# Small molecules in cecal contents of Swiss Webster mice mono-colonized with Clostridium sporogenes

Germ-free male Swiss Webster mice were colonized with a single gut bacterium, Clostridium sporogenes, which ferments amino acids by Stickland reactions rather than degrading complex carbohydrates. Cecal contents were collected four weeks later and profiled by HILIC LC-MS in positive mode against a library of authentic standards.

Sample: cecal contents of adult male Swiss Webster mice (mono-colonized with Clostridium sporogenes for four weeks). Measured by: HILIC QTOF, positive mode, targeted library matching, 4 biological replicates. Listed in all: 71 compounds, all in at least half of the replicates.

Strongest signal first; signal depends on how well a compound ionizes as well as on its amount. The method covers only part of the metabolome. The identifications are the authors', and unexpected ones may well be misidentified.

Creatinine; Choline; Leucine or Norleucine; Phenylalanine; Raffinose; Glutamic acid; Allo-isoleucine or Isoleucine; Betaine; Arginine; Creatine; Lysine; Glycerophosphocholine; N6,N6,N6-Trimethyllysine; Histidine.
Glutamine; Methionine; Aspartyl-phenylalanine; Nicotinamide; Proline; 1-Methylnicotinamide; Tryptophan; Methylnicotinic acid; Linolenic acid; Carnitine; Histamine; Threonine; Taurocholic acid; N,N-Dimethylglycine.
Lactose; Asparagine; Cadaverine; N-Acetyllysine; Aspartic acid; Serine; Arabitol; 5-Methoxyindole-3-acetic acid; Ferulic acid; 5,6-Dihydrothymine; Cortisone; Tauroursodeoxycholic acid; Trigonelline; Biliverdin.
Glucosamine; Spermine; Imidazoleacetic acid; Cortisol; Indolepropionic acid; N-Methyl-aspartic acid; Citrulline; Agmatine; 3-Hydroxyanthranilic acid or Salicylhydroxamic acid; Adipic acid; 5-Methylcytosine; Carnosine; Ornithine; Deoxycytidine.
2-Aminophenol; 5-Hydroxylysine; 3-Hydroxyphenylacetic acid; 5-Valerolactone; Homocitrulline; Riboflavin; Guanosine; Catechol; Ursocholic acid; Diethylmalonic acid; Melatonin; Cinnamic acid; Propyl gallate; Resveratrol.
2-Deoxyglucose or 6-Deoxygalactose.

Creatinine and choline give the strongest signals, followed by branched-chain and aromatic amino acids. The dietary sugars raffinose and lactose remain detectable, fitting a colonizer that relies mainly on amino acids rather than plant oligosaccharides.